Sus scrofa Phospholipid phosphatase 3 (PLPP3)

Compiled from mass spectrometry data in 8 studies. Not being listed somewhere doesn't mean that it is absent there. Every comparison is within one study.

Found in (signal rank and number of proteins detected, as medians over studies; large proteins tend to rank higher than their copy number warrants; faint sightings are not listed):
• lung — no. 1200 of 6100 (1 study)
• glomerulus — no. 710 of 1400 (1 study)
• longissimus dorsi muscle — no. 1900 of 5100 (1 study)
• caudate nucleus — no. 2000 of 5100 (1 study)
• endometrium — no. 2600 of 5100 (1 study)
• pancreas — no. 3400 of 6900 (1 study)
• cerebral cortex — no. 2800 of 4600 (1 study)
• lung — no. 3100 of 4600 (1 study)
• pancreatic ductal organoids — no. 5200 of 8300 (1 study)

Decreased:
• longissimus dorsi muscle of small-body Lijiang pigs; 6 months vs 0 months old, small-body Lijiang pigs: 2.9-fold (n=3)